Akkermansia muciniphila 5-oxopent-3-ene-1,2,5-tricarboxylate decarboxylase (Amuc_0064)

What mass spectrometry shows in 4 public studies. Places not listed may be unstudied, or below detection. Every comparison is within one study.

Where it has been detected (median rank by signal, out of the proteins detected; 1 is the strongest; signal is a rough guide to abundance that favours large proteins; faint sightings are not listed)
cultured cells — rank 460 of 950 (2 studies, 230 to 680)
feces (Mus musculus with Bacteroides caecimuris with Akkermansia muciniphila) — rank 1600 of 3900 (1 study)

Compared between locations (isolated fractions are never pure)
extracellular vesicles vs EV-free supernatant — secreted fractions of Akkermansia muciniphila culture medium — 29× lower (n=3)